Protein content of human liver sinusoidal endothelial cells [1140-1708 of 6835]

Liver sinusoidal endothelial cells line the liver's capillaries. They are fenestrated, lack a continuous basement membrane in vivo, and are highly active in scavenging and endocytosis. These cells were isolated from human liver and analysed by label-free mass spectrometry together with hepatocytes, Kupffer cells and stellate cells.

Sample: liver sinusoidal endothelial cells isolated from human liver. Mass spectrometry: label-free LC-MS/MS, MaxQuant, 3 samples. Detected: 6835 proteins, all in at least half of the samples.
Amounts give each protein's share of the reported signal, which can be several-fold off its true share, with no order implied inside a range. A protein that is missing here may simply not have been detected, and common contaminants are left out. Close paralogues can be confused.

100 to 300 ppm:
ABCF1 (ATP-binding cassette sub-family F member 1); ACAD9 (Complex I assembly factor ACAD9, mitochondrial); ACBD3 (Golgi resident protein GCP60); ACP5 (Tartrate-resistant acid phosphatase type 5); ADRM1 (Proteasomal ubiquitin receptor ADRM1); AGPS (Alkyldihydroxyacetonephosphate synthase, peroxisomal); AIMP1 (Aminoacyl tRNA synthase complex-interacting multifunctional protein 1); AIMP2 (Aminoacyl tRNA synthase complex-interacting multifunctional protein 2); AK3 (GTP:AMP phosphotransferase AK3, mitochondrial); AKR1C1 (Aldo-keto reductase family 1 member C1); ALYREF (THO complex subunit 4); ANK3 (Ankyrin-3); ANO10 (Anoctamin-10); AP1M1 (AP-1 complex subunit mu-1); AP3M1 (AP-3 complex subunit mu-1); API5 (Apoptosis inhibitor 5); ARFGEF1 (Brefeldin A-inhibited guanine nucleotide-exchange protein 1); ARHGAP17 (Rho GTPase-activating protein 17); ARHGEF2 (Rho guanine nucleotide exchange factor 2); ARL1 (ADP-ribosylation factor-like protein 1); ARL6IP5 (PRA1 family protein 3); ARL8B (ADP-ribosylation factor-like protein 8B); ATP1B1 (Sodium/potassium-transporting ATPase subunit beta-1); ATP5MK (ATP synthase F(0) complex subunit k, mitochondrial); B4DLN1 (Mitochondrial dicarboxylate carrier); BCAT2 (Branched-chain-amino-acid aminotransferase, mitochondrial); BLVRA (Biliverdin reductase A); BRIX1 (Ribosome biogenesis protein BRX1 homolog).
BTF3L4 (Transcription factor BTF3 homolog 4); CBX3 (Chromobox protein homolog 3); CDC5L (Cell division cycle 5-like protein); CDK17 (Cyclin-dependent kinase 17); CLIP1 (CAP-Gly domain-containing linker protein 1); CLPX (ATP-dependent clpX-like chaperone, mitochondrial); COL4A2 (Collagen alpha-2(IV) chain); COPS2 (COP9 signalosome complex subunit 2); COPS4 (COP9 signalosome complex subunit 4); COX7A2 (Cytochrome c oxidase subunit 7A2, mitochondrial); CPSF7 (Cleavage and polyadenylation specificity factor subunit 7); CRTAP (Cartilage-associated protein); CRYZ (Quinone oxidoreductase); CSNK2A1/CSNK2A3 (Casein kinase II subunit alpha); CTPS1 (CTP synthase 1); CYB5R1 (NADH-cytochrome b5 reductase 1); CYC1 (Cytochrome c1, heme protein, mitochondrial); DDRGK1 (DDRGK domain-containing protein 1); DDX18 (ATP-dependent RNA helicase DDX18); DDX23 (Probable ATP-dependent RNA helicase DDX23); DDX42 (ATP-dependent RNA helicase DDX42); DHX30 (ATP-dependent RNA helicase DHX30); DLAT (Dihydrolipoyllysine-residue acetyltransferase component of pyruvate dehydrogenase complex, mitochondrial); DNAJA2 (DnaJ homolog subfamily A member 2); DNAJC3 (DnaJ homolog subfamily C member 3); DNAJC8 (DnaJ homolog subfamily C member 8); DNMT1 (DNA (cytosine-5)-methyltransferase 1); DNPEP (Aspartyl aminopeptidase).
DRG1 (Developmentally-regulated GTP-binding protein 1); DST (Dystonin); EBP (3-beta-hydroxysteroid-Delta(8),Delta(7)-isomerase); ECPAS (Proteasome adapter and scaffold protein ECM29); EFHD2 (EF-hand domain-containing protein D2); EIF2A (Eukaryotic translation initiation factor 2A); EIF3G (Eukaryotic translation initiation factor 3 subunit G); EIF3H (Eukaryotic translation initiation factor 3 subunit H); EIF4B (Eukaryotic translation initiation factor 4B); ELOB (Elongin-B); ELOC (Elongin-C); EMP3 (Epithelial membrane protein 3); ERAP1 (Endoplasmic reticulum aminopeptidase 1); ERG28 (Ergosterol biosynthetic protein 28 homolog); ERLIN1 (Erlin-1); ETHE1 (Persulfide dioxygenase ETHE1, mitochondrial); FAF2 (FAS-associated factor 2); FARSA (Phenylalanine--tRNA ligase alpha subunit); FBLIM1 (Filamin-binding LIM protein 1); FDXR (NADPH:adrenodoxin oxidoreductase, mitochondrial); FIS1 (Mitochondrial fission 1 protein); FOCAD (Focadhesin); FRYL (Protein furry homolog-like); FUBP3 (Far upstream element-binding protein 3); G3BP2 (Ras GTPase-activating protein-binding protein 2); GAA (Lysosomal alpha-glucosidase); GALNT2 (Polypeptide N-acetylgalactosaminyltransferase 2); GAPVD1 (GTPase-activating protein and VPS9 domain-containing protein 1).
GATD3 (Glutamine amidotransferase class 1 domain containing 3); GEMIN5 (Gem-associated protein 5); GET3 (ATPase GET3); GLO1 (Lactoylglutathione lyase); GMPPA (Mannose-1-phosphate guanylyltransferase regulatory subunit alpha); GMPS (GMP synthase [glutamine-hydrolyzing]); GNG12 (Guanine nucleotide-binding protein G(I)/G(S)/G(O) subunit gamma-12); GNS (N-acetylglucosamine-6-sulfatase); GOLIM4 (Golgi integral membrane protein 4); GPX8 (Probable glutathione peroxidase 8); GRPEL1 (GrpE protein homolog 1, mitochondrial); GSTK1 (Glutathione S-transferase kappa 1); H0YHG0 (DnaJ homolog subfamily C member 14); H1-0 (Histone H1.0); H1-10 (Histone H1.10); H3C15 (Histone H3.2); HACD3 (Very-long-chain (3R)-3-hydroxyacyl-CoA dehydratase 3); HCFC1 (Host cell factor 1); HDAC1 (Histone deacetylase 1); HEATR1 (HEAT repeat-containing protein 1); HEXA (Beta-hexosaminidase subunit alpha); HGS (Hepatocyte growth factor-regulated tyrosine kinase substrate); HIP1R (Huntingtin-interacting protein 1-related protein); IDH3A (Isocitrate dehydrogenase [NAD] subunit alpha, mitochondrial); IGF2BP2 (Insulin-like growth factor 2 mRNA-binding protein 2); ITGAV (Integrin alpha-V); KPNA2 (Importin subunit alpha-1); KRTCAP2 (Dolichyl-diphosphooligosaccharide--protein glycosyltransferase subunit KCP2).
LAMA5 (Laminin subunit alpha-5); LAMP2 (Lysosome-associated membrane glycoprotein 2); LBR (Delta(14)-sterol reductase LBR); LCP1 (Plastin-2); LIMS1 (LIM and senescent cell antigen-like-containing domain protein 1); LIPA (Lysosomal acid lipase/cholesteryl ester hydrolase); LRP1 (Prolow-density lipoprotein receptor-related protein 1); LUZP1 (Leucine zipper protein 1); MCM3 (DNA replication licensing factor MCM3); MGST2 (Microsomal glutathione S-transferase 2); MLEC (Malectin); MTA2 (Metastasis-associated protein MTA2); MYO5A (Unconventional myosin-Va); NANS (N-acetylneuraminate-9-phosphate synthase); NCAPD2 (Condensin complex subunit 1); NCSTN (Nicastrin); NDRG1 (Protein NDRG1); NDUFA6 (NADH dehydrogenase [ubiquinone] 1 alpha subcomplex subunit 6); NDUFB10 (NADH dehydrogenase [ubiquinone] 1 beta subcomplex subunit 10); NEMF (Ribosome quality control complex subunit NEMF); NME1 (Nucleoside diphosphate kinase A); NMT1 (Glycylpeptide N-tetradecanoyltransferase 1); NPC2 (NPC intracellular cholesterol transporter 2); NPLOC4 (Nuclear protein localization protein 4 homolog); NSFL1C (NSFL1 cofactor p47); NSUN2 (RNA cytosine C(5)-methyltransferase NSUN2); NUP107 (Nuclear pore complex protein Nup107); NUP160 (Nuclear pore complex protein Nup160).
NUP188 (Nucleoporin NUP188); OPA1 (Dynamin-like GTPase OPA1, mitochondrial); OXCT1 (Succinyl-CoA:3-ketoacid coenzyme A transferase 1, mitochondrial); PARP4 (Protein mono-ADP-ribosyltransferase PARP4); PCNA (Proliferating cell nuclear antigen); PDAP1 (28 kDa heat- and acid-stable phosphoprotein); PDHB (Pyruvate dehydrogenase E1 component subunit beta, mitochondrial); PDLIM7 (PDZ and LIM domain protein 7); PEPD (Xaa-Pro dipeptidase); PGAM5 (Serine/threonine-protein phosphatase PGAM5, mitochondrial); PGM1 (Phosphoglucomutase-1); PICALM (Phosphatidylinositol-binding clathrin assembly protein); PIGS (GPI-anchor transamidase component PIGS); PIK3C2A (Phosphatidylinositol 4-phosphate 3-kinase C2 domain-containing subunit alpha); PLAA (Phospholipase A-2-activating protein); PLBD2 (Putative phospholipase B-like 2); PNPLA6 (Patatin-like phospholipase domain-containing protein 6); PODXL (Podocalyxin); PPA2 (Inorganic pyrophosphatase 2, mitochondrial); PPP1CB (Serine/threonine-protein phosphatase PP1-beta catalytic subunit); PPP1R7 (Protein phosphatase 1 regulatory subunit 7); PRCP (Lysosomal Pro-X carboxypeptidase); PRKACB (cAMP-dependent protein kinase catalytic subunit beta); PRPF4 (U4/U6 small nuclear ribonucleoprotein Prp4); PRPF6 (Pre-mRNA-processing factor 6); PRPS1 (Ribose-phosphate pyrophosphokinase 1); PTPRB (Receptor-type tyrosine-protein phosphatase beta); PTX3 (Pentraxin-related protein PTX3).
PXN (Paxillin); PYCR1 (Pyrroline-5-carboxylate reductase 1, mitochondrial); RAB18 (Ras-related protein Rab-18); RAB21 (Ras-related protein Rab-21); RAB3GAP2 (Rab3 GTPase-activating protein non-catalytic subunit); RAB5A (Ras-related protein Rab-5A); RAD50 (DNA repair protein RAD50); RAP2B (Ras-related protein Rap-2b); RBBP4 (Histone-binding protein RBBP4); RBM25 (RNA-binding protein 25); RBM3 (RNA-binding protein 3); RBM8A (RNA-binding protein 8A); RCC2 (Protein RCC2); RDH11 (Retinol dehydrogenase 11); RHOC (Rho-related GTP-binding protein RhoC); RIPOR1 (Rho family-interacting cell polarization regulator 1); RPA1 (Replication protein A 70 kDa DNA-binding subunit); RSU1 (Ras suppressor protein 1); SAFB2 (Scaffold attachment factor B2); SAR1A (Small COPII coat GTPase SAR1A); SBDS (Ribosome maturation protein SBDS); SCAMP2 (Secretory carrier-associated membrane protein 2); SCD (Stearoyl-CoA desaturase); SDCBP (Syntenin-1); SDF4 (45 kDa calcium-binding protein); SEC22B (Vesicle-trafficking protein SEC22b); SEC23IP (SEC23-interacting protein); SEC24D (Protein transport protein Sec24D).
SEC61G (Protein transport protein Sec61 subunit gamma); SEPTIN10 (Septin-10); SERPINB1 (Leukocyte elastase inhibitor); SIGMAR1 (Sigma non-opioid intracellular receptor 1); SLC16A1 (Monocarboxylate transporter 1); SLC1A5 (Neutral amino acid transporter B(0)); SLC30A7 (Zinc transporter 7); SLC38A2 (Sodium-coupled neutral amino acid symporter 2); SLIRP (SRA stem-loop-interacting RNA-binding protein, mitochondrial); SMARCC2 (SWI/SNF complex subunit SMARCC2); SMU1 (WD40 repeat-containing protein SMU1); SNAP23 (Synaptosomal-associated protein 23); SNRNP40 (U5 small nuclear ribonucleoprotein 40 kDa protein); SNRPF (Small nuclear ribonucleoprotein F); SNTB2 (Beta-2-syntrophin); SNX2 (Sorting nexin-2); SNX6 (Sorting nexin-6); SPCS2 (Signal peptidase complex subunit 2); SPCS3 (Signal peptidase complex subunit 3); SRM (Spermidine synthase); SRP54 (Signal recognition particle subunit SRP54); SRP68 (Signal recognition particle subunit SRP68); STING1 (Stimulator of interferon genes protein); STK10 (Serine/threonine-protein kinase 10); STX12 (Syntaxin-12); SUCLA2 (Succinate--CoA ligase [ADP-forming] subunit beta, mitochondrial); SUGT1 (Protein SGT1 homolog); SUPT5H (Transcription elongation factor SPT5).
SYNE1 (Nesprin-1); SYNGR2 (Synaptogyrin-2); SYNPO (Synaptopodin); TAP2 (Antigen peptide transporter 2); TAPBP (Tapasin); TBL3 (Transducin beta-like protein 3); TIMM44 (Mitochondrial import inner membrane translocase subunit TIM44); TIMM50 (Mitochondrial import inner membrane translocase subunit TIM50); TMED9 (Transmembrane emp24 domain-containing protein 9); TMEM106B (Transmembrane protein 106B); TMEM165 (Putative divalent cation/proton antiporter TMEM165); TOMM70 (Mitochondrial import receptor subunit TOM70); TOP2B (DNA topoisomerase 2-beta); TOR1AIP1 (Torsin-1A-interacting protein 1); TP53BP1 (TP53-binding protein 1); TPM1 (Tropomyosin 1); TRIM4 (E3 ubiquitin-protein ligase TRIM4); TRIM47 (E3 ubiquitin-protein ligase TRIM47); TRIOBP (TRIO and F-actin-binding protein); TTC27 (Tetratricopeptide repeat protein 27); TUBB2B (Tubulin beta-2B chain); TUBB3 (Tubulin beta-3 chain); TWF1 (Twinfilin-1); U2SURP (U2 snRNP-associated SURP motif-containing protein); UAP1 (UDP-N-acetylhexosamine pyrophosphorylase); UBE2L3 (Ubiquitin-conjugating enzyme E2 L3); UBXN1 (UBX domain-containing protein 1); UQCRB (Cytochrome b-c1 complex subunit 7).
UQCRQ (Cytochrome b-c1 complex subunit 8); VAMP3 (Vesicle-associated membrane protein 3); WASHC4 (WASH complex subunit 4); WASHC5 (WASH complex subunit 5); WDR43 (WD repeat-containing protein 43); YES1 (Tyrosine-protein kinase Yes); YTHDF2 (YTH domain-containing family protein 2).

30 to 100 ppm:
ABCD3 (ATP-binding cassette sub-family D member 3); ABCF2 (ATP-binding cassette sub-family F member 2); ACADM (Medium-chain specific acyl-CoA dehydrogenase, mitochondrial); ACTL6A (Actin-like protein 6A); ADPGK (ADP-dependent glucokinase); ADSL (Adenylosuccinate lyase); ADSS2 (Adenylosuccinate synthetase isozyme 2); AFAP1L1 (Actin filament-associated protein 1-like 1); AFDN (Afadin); AFG3L2 (Mitochondrial inner membrane m-AAA protease component AFG3L2); AGK (Acylglycerol kinase, mitochondrial); ALDH4A1 (Delta-1-pyrroline-5-carboxylate dehydrogenase, mitochondrial); ALDH6A1 (Methylmalonate-semialdehyde/malonate-semialdehyde dehydrogenase [acylating], mitochondrial); ALDOB (Fructose-bisphosphate aldolase B); APEH (Acylamino-acid-releasing enzyme); ARF5 (ADP-ribosylation factor 5); ARGLU1 (Arginine and glutamate-rich protein 1); ARHGAP18 (Rho GTPase-activating protein 18).
ARHGEF1 (Rho guanine nucleotide exchange factor 1); ARHGEF7 (Rho guanine nucleotide exchange factor 7); ARL8A (ADP-ribosylation factor-like protein 8A); ARMCX3 (Armadillo repeat-containing X-linked protein 3); ARPC3 (Actin-related protein 2/3 complex subunit 3); ASAH1 (Acid ceramidase); ASL (Argininosuccinate lyase); ATP13A1 (Endoplasmic reticulum transmembrane helix translocase); ATP5MC2/ATP5MC1/ATP5MC3 (ATP synthase F(0) complex subunit C2, mitochondrial); ATP6V1C1 (V-type proton ATPase subunit C 1); ATP6V1G1 (V-type proton ATPase subunit G 1); ATXN2L (Ataxin-2-like protein); BCS1L (Mitochondrial chaperone BCS1); BIRC6 (Dual E2 ubiquitin-conjugating enzyme/E3 ubiquitin-protein ligase BIRC6); CARS1 (Cysteine--tRNA ligase, cytoplasmic); CBX5 (Chromobox protein homolog 5); CCAR1 (Cell division cycle and apoptosis regulator protein 1); CCDC50 (Coiled-coil domain-containing protein 50).
CD47 (Leukocyte surface antigen CD47); CD81 (CD81 antigen); CDK1 (Cyclin-dependent kinase 1); CDK5RAP3 (CDK5 regulatory subunit-associated protein 3); CDV3 (Protein CDV3 homolog); CEBPZ (CCAAT/enhancer-binding protein zeta); CEP170 (Centrosomal protein of 170 kDa); CERS2 (Ceramide synthase 2); CFL2 (Cofilin-2); CIP2A (Protein CIP2A); CIRBP (Cold-inducible RNA-binding protein); CISD2 (CDGSH iron-sulfur domain-containing protein 2); CLPP (ATP-dependent Clp protease proteolytic subunit, mitochondrial); CMPK1 (UMP-CMP kinase); CNTNAP1 (Contactin-associated protein 1); COA3 (Cytochrome c oxidase assembly factor 3 homolog, mitochondrial); COL1A2 (Collagen alpha-2(I) chain); COL3A1 (Collagen alpha-1(III) chain).
COPG2 (Coatomer subunit gamma-2); COPS3 (COP9 signalosome complex subunit 3); COPS5 (COP9 signalosome complex subunit 5); COPZ1 (Coatomer subunit zeta-1); COX7B (Cytochrome c oxidase subunit 7B, mitochondrial); CPD (Carboxypeptidase D); CPSF1 (Cleavage and polyadenylation specificity factor subunit 1); CSNK2A2 (Casein kinase II subunit alpha'); CTBP2 (C-terminal-binding protein 2); CUL2 (Cullin-2); CUL4A (Cullin-4A); CYP20A1 (Cytochrome P450 20A1); CYP51A1 (Lanosterol 14-alpha demethylase); DAB2 (Disabled homolog 2); DARS2 (Aspartate--tRNA ligase, mitochondrial); DCPS (m7GpppX diphosphatase); DDX27 (Probable ATP-dependent RNA helicase DDX27); DERL1 (Derlin-1).
DIABLO (Diablo IAP-binding mitochondrial protein); DIS3 (Exosome complex exonuclease RRP44); DNAJC10 (DnaJ homolog subfamily C member 10); DNAJC7 (DnaJ homolog subfamily C member 7); DOCK4 (Dedicator of cytokinesis protein 4); DPP3 (Dipeptidyl peptidase 3); DTYMK (Thymidylate kinase); ECI2 (Enoyl-CoA delta isomerase 2); EDC4 (Enhancer of mRNA-decapping protein 4); EHD3 (EH domain-containing protein 3); EIF2B4 (Translation initiation factor eIF2B subunit delta); EIF4A2 (Eukaryotic initiation factor 4A-II); ELOVL5 (Very long chain fatty acid elongase 5); EMD (Emerin); EML4 (Echinoderm microtubule-associated protein-like 4); ENDOD1 (Endonuclease domain-containing 1 protein); ERGIC3 (Endoplasmic reticulum-Golgi intermediate compartment protein 3); ESAM (Endothelial cell-selective adhesion molecule).
ESYT2 (Extended synaptotagmin-2); EXOC4 (Exocyst complex component 4); EXOC5 (Exocyst complex component 5); EXOC7 (Exocyst complex component 7); FAM114A1 (Protein NOXP20); FAM98A (Protein FAM98A); FDFT1 (Squalene synthase); FHOD1 (FH1/FH2 domain-containing protein 1); FKBP15 (FK506-binding protein 15); FNDC3B (Fibronectin type III domain-containing protein 3B); FUCA1 (Tissue alpha-L-fucosidase); GBP1 (Guanylate-binding protein 1); GDI1 (Rab GDP dissociation inhibitor alpha); GEMIN4 (Gem-associated protein 4); GFM1 (Elongation factor G, mitochondrial); GGH (Gamma-glutamyl hydrolase); GLB1 (Beta-galactosidase); GMFG (Glia maturation factor gamma).
GNA13 (Guanine nucleotide-binding protein subunit alpha-13); GNAS (Guanine nucleotide-binding protein G(s) subunit alpha isoforms short); GNG5 (Guanine nucleotide-binding protein G(I)/G(S)/G(O) subunit gamma-5); GOLGA3 (Golgin subfamily A member 3); GOLGA4 (Golgin subfamily A member 4); GOT1 (Aspartate aminotransferase, cytoplasmic); GPAM (Glycerol-3-phosphate acyltransferase 1, mitochondrial); GPNMB (Transmembrane glycoprotein NMB); GPX4 (Phospholipid hydroperoxide glutathione peroxidase GPX4); GRHPR (Glyoxylate reductase/hydroxypyruvate reductase); HADH (Hydroxyacyl-coenzyme A dehydrogenase, mitochondrial); HECTD1 (E3 ubiquitin-protein ligase HECTD1); HLA-C (HLA class I histocompatibility antigen, C alpha chain); HMGCL (Hydroxymethylglutaryl-CoA lyase, mitochondrial); HMOX2 (Heme oxygenase 2); HNRNPH2 (Heterogeneous nuclear ribonucleoprotein H2); HOOK3 (Protein Hook homolog 3); HSP90AB2P (Putative heat shock protein HSP 90-beta 2).
HSPB6 (Heat shock protein beta-6); HTATIP2 (Protein HTATIP2); ICAM2 (Intercellular adhesion molecule 2); IDH3B (Isocitrate dehydrogenase [NAD] subunit beta, mitochondrial); ILVBL (2-hydroxyacyl-CoA lyase 2); IRGQ (Immunity-related GTPase family Q protein); IVD (Isovaleryl-CoA dehydrogenase, mitochondrial); JAK1 (Tyrosine-protein kinase JAK1); LACTB (Serine beta-lactamase-like protein LACTB, mitochondrial); LGALS9 (Galectin-9); LPCAT1 (Lysophosphatidylcholine acyltransferase 1); LRBA (Lipopolysaccharide-responsive and beige-like anchor protein); LRPAP1 (Alpha-2-macroglobulin receptor-associated protein); LRRC8C (Volume-regulated anion channel subunit LRRC8C); MAGED2 (Melanoma-associated antigen D2); MAN2A1 (Alpha-mannosidase 2); MAN2B1 (Lysosomal alpha-mannosidase); MANF (Mesencephalic astrocyte-derived neurotrophic factor).
MAPK3 (Mitogen-activated protein kinase 3); MAPRE2 (Microtubule-associated protein RP/EB family member 2); MAT2B (Methionine adenosyltransferase 2 subunit beta); MBNL1 (Muscleblind-like protein 1); MCM4 (DNA replication licensing factor MCM4); MCTS1 (Malignant T-cell-amplified sequence 1); MESD (LRP chaperone MESD); MGAT1 (Alpha-1,3-mannosyl-glycoprotein 2-beta-N-acetylglucosaminyltransferase); MIA3 (Transport and Golgi organization protein 1 homolog); MKI67 (Proliferation marker protein Ki-67); MMP14 (Matrix metalloproteinase-14); MOV10 (Helicase MOV-10); MPRIP (Myosin phosphatase Rho-interacting protein); MPST (3-mercaptopyruvate sulfurtransferase); MRPL1 (Large ribosomal subunit protein uL1m); MRPL23 (Large ribosomal subunit protein uL23m); MRPL38 (Large ribosomal subunit protein mL38); MRPL43 (Large ribosomal subunit protein mL43).
MRTO4 (mRNA turnover protein 4 homolog); MT-ND1 (NADH-ubiquinone oxidoreductase chain 1); MTAP (S-methyl-5'-thioadenosine phosphorylase); MTOR (Serine/threonine-protein kinase mTOR); MTREX (Exosome RNA helicase MTR4); MXRA7 (Matrix-remodeling-associated protein 7); MYO1D (Unconventional myosin-Id); MYO1E (Unconventional myosin-Ie); NAE1 (NEDD8-activating enzyme E1 regulatory subunit); NBAS (NBAS subunit of NRZ tethering complex); NDUFA12 (NADH dehydrogenase [ubiquinone] 1 alpha subcomplex subunit 12); NDUFB4 (NADH dehydrogenase [ubiquinone] 1 beta subcomplex subunit 4); NDUFS7 (NADH dehydrogenase [ubiquinone] iron-sulfur protein 7, mitochondrial); NDUFS8 (NADH dehydrogenase [ubiquinone] iron-sulfur protein 8, mitochondrial); NFKB2 (Nuclear factor NF-kappa-B p100 subunit); NIPSNAP3A (Protein NipSnap homolog 3A); NRDC (Nardilysin); NUDCD1 (NudC domain-containing protein 1).
NUP133 (Nuclear pore complex protein Nup133); NUP153 (Nuclear pore complex protein Nup153); NUP214 (Nuclear pore complex protein Nup214); NUP50 (Nuclear pore complex protein Nup50); OGFR (Opioid growth factor receptor); OIT3 (Oncoprotein-induced transcript 3 protein); OPTN (Optineurin); OSTC (Oligosaccharyltransferase complex subunit OSTC); PACSIN2 (Protein kinase C and casein kinase substrate in neurons protein 2); PAFAH1B2 (Platelet-activating factor acetylhydrolase IB subunit alpha2); PCMT1 (Protein-L-isoaspartate(D-aspartate) O-methyltransferase); PDE2A (cGMP-dependent 3',5'-cyclic phosphodiesterase); PDS5A (Sister chromatid cohesion protein PDS5 homolog A); PEF1 (Peflin); PFDN2 (Prefoldin subunit 2); PGM3 (Phosphoacetylglucosamine mutase); PGRMC1 (Membrane-associated progesterone receptor component 1); PIEZO1 (Piezo-type mechanosensitive ion channel component 1).
PITPNA (Phosphatidylinositol transfer protein alpha isoform); PKN2 (Serine/threonine-protein kinase N2); PLCB3 (1-phosphatidylinositol 4,5-bisphosphate phosphodiesterase beta-3); PLCG1 (1-phosphatidylinositol 4,5-bisphosphate phosphodiesterase gamma-1); PLGRKT (Plasminogen receptor (KT)); PLPP1 (Phospholipid phosphatase 1); PMPCB (Mitochondrial-processing peptidase subunit beta); PNPT1 (Polyribonucleotide nucleotidyltransferase 1, mitochondrial); POLR2A (DNA-directed RNA polymerase II subunit RPB1); PPID (Peptidyl-prolyl cis-trans isomerase D); PPM1G (Protein phosphatase 1G); PPP1R12A (Protein phosphatase 1 regulatory subunit 12A); PPP1R18 (Phostensin); PPP2R5D (Serine/threonine-protein phosphatase 2A 56 kDa regulatory subunit delta isoform); PPP3CA (Protein phosphatase 3 catalytic subunit alpha); PPT1 (Palmitoyl-protein thioesterase 1); PRAF2 (PRA1 family protein 2); PROCR (Endothelial protein C receptor).
PRPF31 (U4/U6 small nuclear ribonucleoprotein Prp31); PRPF40A (Pre-mRNA-processing factor 40 homolog A); PSIP1 (PC4 and SFRS1-interacting protein); PSPC1 (Paraspeckle component 1); PTCD3 (Small ribosomal subunit protein mS39); PTGR1 (Prostaglandin reductase 1); PTPN12 (Tyrosine-protein phosphatase non-receptor type 12); PTPN23 (Tyrosine-protein phosphatase non-receptor type 23); PYCR2 (Pyrroline-5-carboxylate reductase 2); RAB35 (Ras-related protein Rab-35); RAD23A (UV excision repair protein RAD23 homolog A); RAP1GDS1 (Rap1 GTPase-GDP dissociation stimulator 1); RBM12 (RNA-binding protein 12); RBM4 (RNA-binding protein 4); RCC1 (Regulator of chromosome condensation); RPL39/RPL39P5 (Large ribosomal subunit protein eL39); RPS6KA3 (Ribosomal protein S6 kinase alpha-3); RRAGA/RRAGB (Ras-related GTP-binding protein A).
RRAS2 (Ras-related protein R-Ras2); RRP1 (Ribosomal RNA processing protein 1 homolog A); RRP9 (U3 small nucleolar RNA-interacting protein 2); SAFB (Scaffold attachment factor B1); SAR1B (Small COPII coat GTPase SAR1B); SART3 (Spliceosome associated factor 3, U4/U6 recycling protein); SCYL1 (N-terminal kinase-like protein); SDHB (Succinate dehydrogenase [ubiquinone] iron-sulfur subunit, mitochondrial); SEC16A (Protein transport protein Sec16A); SEL1L (Protein sel-1 homolog 1); SEPTIN8 (Septin-8); SGSH (N-sulphoglucosamine sulphohydrolase); SGTA (Small glutamine-rich tetratricopeptide repeat-containing protein alpha); SH3GLB1 (Endophilin-B1); SKIC2 (Superkiller complex protein 2); SLC16A3 (Monocarboxylate transporter 4); SLTM (SAFB-like transcription modulator); SMARCA2 (SWI/SNF-related matrix-associated actin-dependent regulator of chromatin subfamily A member 2).
SMC2 (Structural maintenance of chromosomes protein 2); SNRPC (U1 small nuclear ribonucleoprotein C); SNU13 (NHP2-like protein 1); SNX9 (Sorting nexin-9); SORBS2 (Sorbin and SH3 domain-containing protein 2); SORBS3 (Vinexin); SPART (Spartin); SPATS2L (SPATS2-like protein); SPNS1 (Protein spinster homolog 1); SPTLC1 (Serine palmitoyltransferase 1); SPTLC2 (Serine palmitoyltransferase 2); SRP9 (Signal recognition particle 9 kDa protein); STIM1 (Stromal interaction molecule 1); SYMPK (Symplekin); SYNE2 (Nesprin-2); SYNJ2BP (Synaptojanin-2-binding protein); TAF15 (TATA-binding protein-associated factor 2N); TAX1BP3 (Tax1-binding protein 3).
TBCA (Tubulin-specific chaperone A); TCERG1 (Transcription elongation regulator 1); TCOF1 (Treacle protein); TEX10 (Testis-expressed protein 10); TFRC (Transferrin receptor protein 1); TIMP1 (Metalloproteinase inhibitor 1); TM9SF1 (Transmembrane 9 superfamily member 1); TMED1 (Transmembrane emp24 domain-containing protein 1); TMEM126A (Transmembrane protein 126A); TMEM167A (Protein kish-A); TMT1A (Thiol S-methyltransferase TMT1A); TNPO3 (Transportin-3); TNS1 (Tensin-1); TOMM22 (Mitochondrial import receptor subunit TOM22 homolog); TOMM40 (Mitochondrial import receptor subunit TOM40 homolog); TOR1AIP2 (Torsin-1A-interacting protein 2); TRAM2 (Translocating chain-associated membrane protein 2); TRIO (Triple functional domain protein).
TRIP12 (E3 ubiquitin-protein ligase TRIP12); TRIP6 (Thyroid receptor-interacting protein 6); TSG101 (Tumor susceptibility gene 101 protein); TTLL12 (Tubulin--tyrosine ligase-like protein 12); TUBB8 (Tubulin beta-8 chain); TXNDC12 (Thioredoxin domain-containing protein 12); UBAP2L (Ubiquitin-associated protein 2-like); UBE2D3/UBE2D2 (Ubiquitin-conjugating enzyme E2 D3); UBE2V1 (Ubiquitin-conjugating enzyme E2 variant 1); UPP1 (Uridine phosphorylase 1); UQCR10 (Cytochrome b-c1 complex subunit 9); UROD (Uroporphyrinogen decarboxylase); USP24 (Ubiquitin carboxyl-terminal hydrolase 24); VPS33A (Vacuolar protein sorting-associated protein 33A); VPS45 (Vacuolar protein sorting-associated protein 45); VPS4B (Vacuolar protein sorting-associated protein 4B); WDR36 (WD repeat-containing protein 36); XPNPEP1 (Xaa-Pro aminopeptidase 1).
XPO5 (Exportin-5); XPO7 (Exportin-7); ZFR (Zinc finger RNA-binding protein); ZMPSTE24 (CAAX prenyl protease 1 homolog).